# Rano class II histocompatibility antigen, D-1 beta chain (RT1-Db1) in Rattus norvegicus

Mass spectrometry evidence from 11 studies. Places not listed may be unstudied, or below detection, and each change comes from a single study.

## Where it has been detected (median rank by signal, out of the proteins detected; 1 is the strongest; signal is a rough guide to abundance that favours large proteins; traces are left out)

spleen [rank 180 of 2600 (1 study)]
intestinal fluid [rank 260 of 480 (1 study)]
lung [rank 970 of 5100 (3 studies, 560 to 1200)]
skin [rank 390 of 780 (1 study)]
glomerulus [rank 1500 of 6200 (1 study)]
kidney [rank 1700 of 6200 (4 studies, 1200 to 2500)]
kidney tubules [rank 1700 of 5900 (1 study)]
skeletal muscle [rank 1300 of 3400 (1 study)]
heart left ventricle [rank 2400 of 3900 (1 study)]
liver [rank 2800 of 4900 (2 studies, 1400 to 4200)]
submandibular gland [rank 2900 of 4700 (1 study)]

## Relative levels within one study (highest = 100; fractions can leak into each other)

spleen 100, lung 32, kidney 9, liver 7, down to testis 2
lung 100, skeletal muscle 85, kidney 41, testis 10
microvascular fragment spheroids 100, angiotumoroids 10

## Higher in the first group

angiotumoroid (tumor cells plus microvascular fragments) vs tumor cell spheroid [angiotumoroids of primary rat breast tumor cells co-cultured with adipose-derived microvascular fragments in low-attachment culture vs spheroids of primary rat breast tumor cells grown in low-attachment culture]: quantified only in Angiotumoroid (n=4)

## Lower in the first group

angiotumoroid (tumor cells plus microvascular fragments) vs microvascular fragment spheroid [angiotumoroids of primary rat breast tumor cells co-cultured with adipose-derived microvascular fragments in low-attachment culture vs spheroids of rat adipose-derived microvascular fragments grown in low-attachment culture]: 9.7-fold (n=4)

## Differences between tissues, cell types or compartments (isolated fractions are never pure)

kidney vs lung [Rattus norvegicus]: 3-fold lower (n=8, technical repeats)
lung vs kidney [Rattus norvegicus]: 2.3-fold higher (n=4)
testis vs kidney [Rattus norvegicus]: 4.1-fold lower (n=4)